Hordeum vulgare A0A287FA86 – Coatomer subunit gamma

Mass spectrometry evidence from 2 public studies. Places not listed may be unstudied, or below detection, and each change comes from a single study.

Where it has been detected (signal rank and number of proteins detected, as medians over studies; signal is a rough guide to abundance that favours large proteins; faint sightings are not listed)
  root; no. 250 of 1900 (1 study)
  shoot; no. 340 of 1800 (1 study)
  root tip; no. 560 of 3900 (1 study)

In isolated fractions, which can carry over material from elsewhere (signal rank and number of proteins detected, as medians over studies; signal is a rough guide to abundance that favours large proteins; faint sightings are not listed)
  root tip, chromosome-depleted fraction; no. 300 of 4200 (1 study)
  root tip, chromosomes; no. 320 of 3400 (1 study)